## Phosducin domain-containing protein (A0A0D9RX77) in Chlorocebus sabaeus

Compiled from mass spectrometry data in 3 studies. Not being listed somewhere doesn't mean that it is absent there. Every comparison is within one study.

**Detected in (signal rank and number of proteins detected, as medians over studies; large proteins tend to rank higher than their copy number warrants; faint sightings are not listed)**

- COS-7 cells; rank 2000 of 7900 (1 study)
- Vero E6 cells; rank 3000 of 5100 (2 studies, 2300 to 3700)
- Vero E6 cells (Chlorocebus sabaeus with Severe acute respiratory syndrome coronavirus 2); rank 3300 of 5200 (2 studies, 2900 to 3700)